## murG – UDP-N-acetylglucosamine--N-acetylmuramyl-(pentapeptide) pyrophosphoryl-undecaprenol N-acetylglucosamine transferase, Pseudomonas putida [Q88N76]

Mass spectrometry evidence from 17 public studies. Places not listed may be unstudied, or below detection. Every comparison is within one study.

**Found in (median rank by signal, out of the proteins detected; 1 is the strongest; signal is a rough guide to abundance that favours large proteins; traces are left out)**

cultured cells | rank 830 of 2000 (16 studies, middle half 750 to 1000)

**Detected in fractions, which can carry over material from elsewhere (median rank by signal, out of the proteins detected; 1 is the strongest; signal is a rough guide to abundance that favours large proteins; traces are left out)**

cultured cells, membranes | rank 430 of 2400 (1 study)

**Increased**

24 h vs 8 h in deepwell plates — Pseudomonas putida KT2440 engineered strain 2595 — 1.7x (n=3)
24 h vs 8 h in tubes — Pseudomonas putida KT2440 engineered strain 2595 — 1.8x (n=3)
48 h vs 8 h in tubes — Pseudomonas putida KT2440 engineered strain 2595 — 2.6x (n=3)

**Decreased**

2-aminoethylphosphonate as sole phosphorus source vs low phosphate — membrane-enriched fraction of cultured Pseudomonas putida BIRD-1 ΔaepXVW mutant cells — 2x (n=3)
evolved strain LSM1 vs parental strain JE3692, both in glucose minimal medium — cells of engineered Pseudomonas putida KT2440 strains — 2.4x (n=4)